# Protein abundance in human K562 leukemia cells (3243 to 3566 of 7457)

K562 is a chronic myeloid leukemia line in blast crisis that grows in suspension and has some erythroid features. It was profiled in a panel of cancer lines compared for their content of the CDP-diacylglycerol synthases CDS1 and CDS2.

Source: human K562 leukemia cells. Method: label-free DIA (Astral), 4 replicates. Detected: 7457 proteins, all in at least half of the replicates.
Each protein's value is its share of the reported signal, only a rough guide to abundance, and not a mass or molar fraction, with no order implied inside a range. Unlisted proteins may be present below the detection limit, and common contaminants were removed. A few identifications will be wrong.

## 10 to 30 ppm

| gene | protein |
| --- | --- |
| AAR2 | Protein AAR2 homolog |
| ABCB8 | Mitochondrial potassium channel ATP-binding subunit |
| ABHD10 | Palmitoyl-protein thioesterase ABHD10, mitochondrial |
| ABHD11 | sn-1-specific diacylglycerol lipase ABHD11 |
| ABT1 | Activator of basal transcription 1 |
| ACD | Adrenocortical dysplasia protein homolog |
| ACSM3 | Acyl-coenzyme A synthetase ACSM3, mitochondrial |
| ACTR10 | Actin-related protein 10 |
| ACTR1B | Beta-centractin |
| ADISSP | Adipose-secreted signaling protein |
| AGAP3 | Arf-GAP with GTPase, ANK repeat and PH domain-containing protein 3 |
| AGPAT1 | 1-acyl-sn-glycerol-3-phosphate acyltransferase alpha |
| AKAP9 | A-kinase anchor protein 9 |
| ALG3 | Dol-P-Man:Man(5)GlcNAc(2)-PP-Dol alpha-1,3-mannosyltransferase |
| AMFR | E3 ubiquitin-protein ligase AMFR |
| AMMECR1 | Nuclear protein AMMECR1 |
| ANAPC10 | Anaphase-promoting complex subunit 10 |
| ANKHD1 | Ankyrin repeat and KH domain-containing protein 1 |
| ANKRD17 | Ankyrin repeat domain-containing protein 17 |
| ANKRD29 | Ankyrin repeat domain-containing protein 29 |
| ANTXR2 | Anthrax toxin receptor 2 |
| ANXA4 | Annexin A4 |
| ARG2 | Arginase-2, mitochondrial |
| ARL2BP | ADP-ribosylation factor-like protein 2-binding protein |
| ATG5 | Autophagy protein 5 |
| ATG7 | Ubiquitin-like modifier-activating enzyme ATG7 |
| ATP6AP1 | V-type proton ATPase subunit S1 |
| AVL9 | Late secretory pathway protein AVL9 homolog |
| BAG3 | BAG family molecular chaperone regulator 3 |
| BAG4 | BAG family molecular chaperone regulator 4 |
| BCL7A | B-cell CLL/lymphoma 7 protein family member A |
| BET1L | BET1-like protein |
| BMI1 | Polycomb complex protein BMI-1 |
| BRAP | BRCA1-associated protein |
| BUB1B | Mitotic checkpoint serine/threonine-protein kinase BUB1 beta |
| C18orf32 | UPF0729 protein C18orf32 |
| C3orf70 | UPF0524 protein C3orf70 |
| C4BPA | C4b-binding protein alpha chain |
| CAMSAP1 | Calmodulin-regulated spectrin-associated protein 1 |
| CBLL1 | E3 ubiquitin-protein ligase Hakai |
| CC2D1A | Coiled-coil and C2 domain-containing protein 1A |
| CCDC93 | Coiled-coil domain-containing protein 93 |
| CD81 | CD81 antigen |
| CDC16 | Cell division cycle protein 16 homolog |
| CDC42BPA | Serine/threonine-protein kinase MRCK alpha |
| CDK2AP1/CDK2AP2 | Cyclin-dependent kinase 2-associated protein 1 |
| CDKN2AIP | CDKN2A-interacting protein |
| CENPB | Major centromere autoantigen B |
| CEP44 | Centrosomal protein of 44 kDa |
| CGGBP1 | CGG triplet repeat-binding protein 1 |
| CHD2 | Chromodomain-helicase-DNA-binding protein 2 |
| CHML | Rab proteins geranylgeranyltransferase component A 2 |
| CISD3 | CDGSH iron-sulfur domain-containing protein 3, mitochondrial |
| CKMT1A | Creatine kinase U-type, mitochondrial |
| CLCN7 | H(+)/Cl(-) exchange transporter 7 |
| CMTM6 | CKLF-like MARVEL transmembrane domain-containing protein 6 |
| CNOT9 | CCR4-NOT transcription complex subunit 9 |
| CNPY3 | Protein canopy homolog 3 |
| COA1 | Cytochrome c oxidase assembly factor 1 homolog |
| COPE | Coatomer subunit epsilon |
| COPS7A | COP9 signalosome complex subunit 7a |
| CORO2A | Coronin-2A |
| CREB1 | Cyclic AMP-responsive element-binding protein 1 |
| CRTAP | Cartilage-associated protein |
| CTPS2 | CTP synthase 2 |
| CTSA | Lysosomal protective protein |
| CUTC | Copper homeostasis protein cutC homolog |
| CYB5A | Cytochrome b5 |
| CYFIP1 | Cytoplasmic FMR1-interacting protein 1 |
| DCTN4 | Dynactin subunit 4 |
| DCTN6 | Dynactin subunit 6 |
| DHRS11 | Dehydrogenase/reductase SDR family member 11 |
| DHRS3 | Short-chain dehydrogenase/reductase 3 |
| DHRS7 | Dehydrogenase/reductase SDR family member 7 |
| DHX8 | ATP-dependent RNA helicase DHX8 |
| DIAPH3 | Protein diaphanous homolog 3 |
| DLG5 | Disks large homolog 5 |
| DNAJC5 | DnaJ homolog subfamily C member 5 |
| DNAJC6 | Auxilin |
| DPM3 | Dolichol-phosphate mannosyltransferase subunit 3 |
| EBAG9 | Receptor-binding cancer antigen expressed on SiSo cells |
| EEF1AKMT4/EEF1AKMT4-ECE2 | EEF1A lysine methyltransferase 4 |
| EFL1 | Elongation factor-like GTPase 1 |
| EHBP1L1 | EH domain-binding protein 1-like protein 1 |
| EHD4 | EH domain-containing protein 4 |
| EHMT2 | Histone-lysine N-methyltransferase EHMT2 |
| EI24 | Etoposide-induced protein 2.4 homolog |
| EIF4E2 | Eukaryotic translation initiation factor 4E type 2 |
| EIF4EBP1 | Eukaryotic translation initiation factor 4E-binding protein 1 |
| EIF4G3 | Eukaryotic translation initiation factor 4 gamma 3 |
| ELP4 | Elongator complex protein 4 |
| ELP6 | Elongator complex protein 6 |
| EML3 | Echinoderm microtubule-associated protein-like 3 |
| ERBIN | Erbin |
| ERCC2 | General transcription and DNA repair factor IIH helicase subunit XPD |
| ETNK1 | Ethanolamine kinase 1 |
| EZH2 | Histone-lysine N-methyltransferase EZH2 |
| FAM118B | Protein FAM118B |
| FAM76A | Protein FAM76A |
| FANCD2 | Fanconi anemia group D2 protein |
| FASTKD1 | FAST kinase domain-containing protein 1, mitochondrial |
| FASTKD5 | FAST kinase domain-containing protein 5, mitochondrial |
| FBXO7 | F-box only protein 7 |
| FDX2 | Ferredoxin-2, mitochondrial |
| FHL2 | Four and a half LIM domains protein 2 |
| FMR1 | Fragile X messenger ribonucleoprotein 1 |
| FN3K | Fructosamine-3-kinase |
| FNTA | Protein farnesyltransferase/geranylgeranyltransferase type-1 subunit alpha |
| FTSJ1 | tRNA (cytidine(32)/guanosine(34)-2'-O)-methyltransferase |
| GBF1 | Golgi-specific brefeldin A-resistance guanine nucleotide exchange factor 1 |
| GDPD1 | Lysophospholipase D GDPD1 |
| GGA1 | ADP-ribosylation factor-binding protein GGA1 |
| GINS1 | DNA replication complex GINS protein PSF1 |
| GINS2 | DNA replication complex GINS protein PSF2 |
| GINS3 | DNA replication complex GINS protein PSF3 |
| GIPC1 | PDZ domain-containing protein GIPC1 |
| GK/GK3 | Glycerol kinase |
| GLB1 | Beta-galactosidase |
| GLMN | Glomulin |
| GMNN | Geminin |
| GNA13 | Guanine nucleotide-binding protein subunit alpha-13 |
| GNPNAT1 | Glucosamine 6-phosphate N-acetyltransferase |
| GOLGA4 | Golgin subfamily A member 4 |
| GPAA1 | GPI-anchor transamidase component GPAA1 |
| GRB10 | Growth factor receptor-bound protein 10 |
| GTF2B | Transcription initiation factor IIB |
| GTF2H3 | General transcription factor IIH subunit 3 |
| GUF1 | Translation factor GUF1, mitochondrial |
| GYS1 | Glycogen [starch] synthase, muscle |
| HAGH | Hydroxyacylglutathione hydrolase, mitochondrial |
| HDAC7 | Histone deacetylase 7 |
| HERC1 | Probable E3 ubiquitin-protein ligase HERC1 |
| HRC | Sarcoplasmic reticulum histidine-rich calcium-binding protein |
| HSD17B8 | (3R)-3-hydroxyacyl-CoA dehydrogenase |
| HSP90AA4P | Putative heat shock protein HSP 90-alpha A4 |
| IBA57 | Iron-sulfur cluster assembly factor IBA57, mitochondrial |
| ILVBL | 2-hydroxyacyl-CoA lyase 2 |
| INPPL1 | Phosphatidylinositol 3,4,5-trisphosphate 5-phosphatase 2 |
| INTS12 | Integrator complex subunit 12 |
| JMJD6 | Bifunctional arginine demethylase and lysyl-hydroxylase JMJD6 |
| KAT7 | Histone acetyltransferase KAT7 |
| KHDC4 | KH homology domain-containing protein 4 |
| KIF23 | Kinesin-like protein KIF23 |
| KIF5A | Kinesin heavy chain isoform 5A |
| KLF16 | Krueppel-like factor 16 |
| KSR1 | Kinase suppressor of Ras 1 |
| LAMTOR5 | Ragulator complex protein LAMTOR5 |
| LCP2 | Lymphocyte cytosolic protein 2 |
| LDAH | Lipid droplet-associated hydrolase |
| LDB1 | LIM domain-binding protein 1 |
| LNPK | Endoplasmic reticulum junction formation protein lunapark |
| MAP2K4 | Dual specificity mitogen-activated protein kinase kinase 4 |
| MAP3K4 | Mitogen-activated protein kinase kinase kinase 4 |
| MAP3K7 | Mitogen-activated protein kinase kinase kinase 7 |
| MAPKAPK3 | MAP kinase-activated protein kinase 3 |
| MCRIP1 | Mapk-regulated corepressor-interacting protein 1 |
| MCU | Calcium uniporter protein, mitochondrial |
| MEAF6 | Chromatin modification-related protein MEAF6 |
| MECP2 | Methyl-CpG-binding protein 2 |
| MED1 | Mediator of RNA polymerase II transcription subunit 1 |
| MEN1 | Menin |
| METTL26 | Methyltransferase-like 26 |
| MICOS13 | MICOS complex subunit MIC13 |
| MLLT11 | Protein AF1q |
| MLST8 | Target of rapamycin complex subunit LST8 |
| MORC3 | MORC family CW-type zinc finger protein 3 |
| MPG | DNA-3-methyladenine glycosylase |
| MPI | Mannose-6-phosphate isomerase |
| MRGBP | MRG/MORF4L-binding protein |
| MRPS25 | Small ribosomal subunit protein mS25 |
| MRS2 | Magnesium transporter MRS2 homolog, mitochondrial |
| MSI2 | RNA-binding protein Musashi homolog 2 |
| MT-ND4 | NADH-ubiquinone oxidoreductase chain 4 |
| MYL3/MYL1 | Myosin light chain 3 |
| NAA11 | N-alpha-acetyltransferase 11 |
| NARS2 | Asparaginyl-tRNA synthetase |
| NCAPD3 | Condensin-2 complex subunit D3 |
| NCOR1 | Nuclear receptor corepressor 1 |
| NDUFA11 | NADH dehydrogenase [ubiquinone] 1 alpha subcomplex subunit 11 |
| NDUFA4 | Cytochrome c oxidase subunit NDUFA4 |
| NECTIN2 | Nectin-2 |
| NEK9 | Serine/threonine-protein kinase Nek9 |
| NFKB1 | Nuclear factor NF-kappa-B p105 subunit |
| NIF3L1 | NIF3-like protein 1 |
| NIT1 | Deaminated glutathione amidase |
| NMNAT1 | Nicotinamide/nicotinic acid mononucleotide adenylyltransferase 1 |
| NNMT | Nicotinamide N-methyltransferase |
| NOM1 | Nucleolar MIF4G domain-containing protein 1 |
| NPC1 | NPC intracellular cholesterol transporter 1 |
| NSMCE2 | E3 SUMO-protein ligase NSE2 |
| NSMCE3 | Non-structural maintenance of chromosomes element 3 homolog |
| NSUN6 | tRNA (cytosine(72)-C(5))-methyltransferase NSUN6 |
| NT5C2 | Cytosolic purine 5'-nucleotidase |
| NUP98 | Nuclear pore complex protein Nup98-Nup96 |
| ORC6 | Origin recognition complex subunit 6 |
| P4HA1 | Prolyl 4-hydroxylase subunit alpha-1 |
| PACSIN3 | Protein kinase C and casein kinase substrate in neurons protein 3 |
| PAK4 | Serine/threonine-protein kinase PAK 4 |
| PCYOX1L | Prenylcysteine oxidase 1-like |
| PDPR | Pyruvate dehydrogenase phosphatase regulatory subunit, mitochondrial |
| PEX26 | Peroxisome assembly protein 26 |
| PGGT1B | Geranylgeranyl transferase type-1 subunit beta |
| PHAX | Phosphorylated adapter RNA export protein |
| PHKB | Phosphorylase b kinase regulatory subunit beta |
| PHKG2 | Phosphorylase b kinase gamma catalytic chain, liver/testis isoform |
| PIEZO1 | Piezo-type mechanosensitive ion channel component 1 |
| PIR | Pirin |
| PLSCR1 | Phospholipid scramblase 1 |
| PNKP | Bifunctional polynucleotide phosphatase/kinase |
| POLR1B | DNA-directed RNA polymerase I subunit RPA2 |
| POLR2G | DNA-directed RNA polymerase II subunit RPB7 |
| POLR3D | DNA-directed RNA polymerase III subunit RPC4 |
| PPP2R5C | Serine/threonine-protein phosphatase 2A 56 kDa regulatory subunit gamma isoform |
| PQBP1 | Polyglutamine-binding protein 1 |
| PRIM2 | DNA primase large subunit |
| PRKACG | cAMP-dependent protein kinase catalytic subunit gamma |
| PRMT6 | Protein arginine N-methyltransferase 6 |
| PSMG4 | Proteasome assembly chaperone 4 |
| PTPN7 | Tyrosine-protein phosphatase non-receptor type 7 |
| QTRT2 | Queuine tRNA-ribosyltransferase accessory subunit 2 |
| RAB22A | Ras-related protein Rab-22A |
| RAB4A | Ras-related protein Rab-4A |
| RB1CC1 | RB1-inducible coiled-coil protein 1 |
| RBM33 | RNA-binding protein 33 |
| RBM7 | RNA-binding protein 7 |
| RER1 | Protein RER1 |
| RFC1 | Replication factor C subunit 1 |
| RFESD | Rieske domain-containing protein |
| RIOX2 | Ribosomal oxygenase 2 |
| RNF213 | E3 ubiquitin-protein ligase RNF213 |
| RPAP3 | RNA polymerase II-associated protein 3 |
| RPRD1A | Regulation of nuclear pre-mRNA domain-containing protein 1A |
| RPS27A | Ubiquitin-ribosomal protein eS31 fusion protein |
| RPS6KB1 | Ribosomal protein S6 kinase beta-1 |
| RSBN1L | Lysine-specific demethylase RSBN1L |
| RTN4IP1 | NAD(P)H oxidoreductase RTN4IP1, mitochondrial |
| SCAMP1 | Secretory carrier-associated membrane protein 1 |
| SCML2 | Sex comb on midleg-like protein 2 |
| SCO2 | Protein SCO2 homolog, mitochondrial |
| SEC23A | Protein transport protein Sec23A |
| SEC23IP | SEC23-interacting protein |
| SEC24A | Protein transport protein Sec24A |
| SELENBP1 | Methanethiol oxidase |
| SEPTIN5 | Septin-5 |
| SF3B5 | Splicing factor 3B subunit 5 |
| SFXN4 | Sideroflexin-4 |
| SIRT5 | NAD-dependent protein deacylase sirtuin-5, mitochondrial |
| SLC12A2 | Solute carrier family 12 member 2 |
| SLC35B2 | Adenosine 3'-phospho 5'-phosphosulfate transporter 1 |
| SLC35F2 | Solute carrier family 35 member F2 |
| SLU7 | Pre-mRNA-splicing factor SLU7 |
| SMARCD1 | SWI/SNF-related matrix-associated actin-dependent regulator of chromatin subfamily D member 1 |
| SMPD4 | Sphingomyelin phosphodiesterase 4 |
| SORT1 | Sortilin |
| SP1 | Transcription factor Sp1 |
| SP3 | Transcription factor Sp3 |
| SPTLC2 | Serine palmitoyltransferase 2 |
| SRBD1 | S1 RNA-binding domain-containing protein 1 |
| SRGAP2 | SLIT-ROBO Rho GTPase-activating protein 2 |
| SRP68 | Signal recognition particle subunit SRP68 |
| SSX2 | Protein SSX2 |
| STAR | Steroidogenic acute regulatory protein, mitochondrial |
| STK38 | Serine/threonine-protein kinase 38 |
| STK4 | Serine/threonine-protein kinase 4 |
| STOM | Stomatin |
| STON2 | Stonin-2 |
| STXBP5 | Syntaxin-binding protein 5 |
| SVIP | Small VCP/p97-interacting protein |
| SYK | Tyrosine-protein kinase SYK |
| TAB1 | TGF-beta-activated kinase 1 and MAP3K7-binding protein 1 |
| TAF7 | Transcription initiation factor TFIID subunit 7 |
| TBC1D13 | TBC1 domain family member 13 |
| TBK1 | Serine/threonine-protein kinase TBK1 |
| TBPL1 | TATA box-binding protein-like 1 |
| TFCP2 | Alpha-globin transcription factor CP2 |
| TFIP11 | Tuftelin-interacting protein 11 |
| TFR2 | Transferrin receptor protein 2 |
| TGFB1 | Transforming growth factor beta-1 proprotein |
| TLE3 | Transducin-like enhancer protein 3 |
| TM7SF2 | Delta(14)-sterol reductase TM7SF2 |
| TM9SF2 | Transmembrane 9 superfamily member 2 |
| TMED5 | Transmembrane emp24 domain-containing protein 5 |
| TMEM30A | Cell cycle control protein 50A |
| TMEM9 | Proton-transporting V-type ATPase complex assembly regulator TMEM9 |
| TMSB10 | Thymosin beta-10 |
| TRABD | TraB domain-containing protein |
| TRAPPC11 | Trafficking protein particle complex subunit 11 |
| TRAPPC4 | Trafficking protein particle complex subunit 4 |
| TRAPPC5 | Trafficking protein particle complex subunit 5 |
| TRIM65 | E3 ubiquitin-protein ligase TRIM65 |
| TRMT6 | tRNA (adenine(58)-N(1))-methyltransferase non-catalytic subunit TRM6 |
| TSC22D4 | TSC22 domain family protein 4 |
| TSR2 | Pre-rRNA-processing protein TSR2 homolog |
| TUBGCP2 | Gamma-tubulin complex component 2 |
| TWF1 | Twinfilin-1 |
| UBE2T | Ubiquitin-conjugating enzyme E2 T |
| UBE4B | Ubiquitin conjugation factor E4 B |
| UIMC1 | BRCA1-A complex subunit RAP80 |
| UPF3B | Regulator of nonsense transcripts 3B |
| UQCC1 | Ubiquinol-cytochrome c reductase complex assembly factor 1 |
| URB2 | Unhealthy ribosome biogenesis protein 2 homolog |
| USE1 | Vesicle transport protein USE1 |
| USP16 | Ubiquitin carboxyl-terminal hydrolase 16 |
| USP3 | Ubiquitin carboxyl-terminal hydrolase 3 |
| USP34 | Ubiquitin carboxyl-terminal hydrolase 34 |
| VAV1 | Proto-oncogene vav |
| VPS28 | Vacuolar protein sorting-associated protein 28 homolog |
| VPS33A | Vacuolar protein sorting-associated protein 33A |
| VPS4B | Vacuolar protein sorting-associated protein 4B |
| VPS51 | Vacuolar protein sorting-associated protein 51 homolog |
| VWA8 | von Willebrand factor A domain-containing protein 8 |
| WASHC2C/WASHC2A | WASH complex subunit 2C |
| WASHC5 | WASH complex subunit 5 |
| WDR70 | WD repeat-containing protein 70 |
| WRNIP1 | ATPase WRNIP1 |
| XRN1 | 5'-3' exoribonuclease 1 |
| YARS2 | Tyrosine--tRNA ligase, mitochondrial |
| YEATS2 | YEATS domain-containing protein 2 |
| YIF1B | Protein YIF1B |
| ZC3H13 | Zinc finger CCCH domain-containing protein 13 |
| ZCCHC3 | Zinc finger CCHC domain-containing protein 3 |
| ZCCHC9 | Zinc finger CCHC domain-containing protein 9 |
| ZFPL1 | Zinc finger protein-like 1 |
| ZNHIT2 | Zinc finger HIT domain-containing protein 2 |